CELE_R05H10.3 Dot/Icm T4SS effector in Caenorhabditis elegans

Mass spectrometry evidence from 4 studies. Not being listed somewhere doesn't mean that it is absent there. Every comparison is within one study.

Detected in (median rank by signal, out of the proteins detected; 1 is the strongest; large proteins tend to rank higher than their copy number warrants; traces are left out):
embryo	rank 1100 of 1900 (1 study)
whole organism	rank 3200 of 5300 (1 study)
whole animal	rank 3700 of 6000 (1 study)

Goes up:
day 6 vs day 0, wild type — insoluble protein aggregates from Caenorhabditis elegans — 1.9× (n=3)